**Protein PHTF1 (PHTF1), Homo sapiens**

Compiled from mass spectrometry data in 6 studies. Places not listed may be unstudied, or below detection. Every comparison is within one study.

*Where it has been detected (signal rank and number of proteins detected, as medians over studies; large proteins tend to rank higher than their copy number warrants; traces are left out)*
• sperm: #2400 of 6800 (2 studies, 1800 to 2900)

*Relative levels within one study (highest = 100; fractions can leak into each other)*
• MHH-CALL-2 cells 100, P30-OHKUBO cells 84, MHH-CALL-3 cells 83, NALM-16 cells 79, down to MOLT-3 cells 17

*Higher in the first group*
• RSL3 vs vehicle (DMSO), in human HT-1080 fibrosarcoma cells: 1.5× (n=3)
• palbociclib (7 days) vs DMSO, in serum-containing medium, in human MDA-MB-231 breast cancer cells: 1.5× (n=2)
• palbociclib (7 days) vs DMSO, serum-free medium for the last 24 h, in human MDA-MB-231 breast cancer cells: 1.4× (n=3)

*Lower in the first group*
• 10 µM TBBPA vs DMSO (8 days), in in vitro differentiated human SGBS adipocytes: quantified only in DMSO 8 days (n=4)
• 10 µM TCBPA vs DMSO (8 days), in in vitro differentiated human SGBS adipocytes: quantified only in DMSO 8 days (n=4)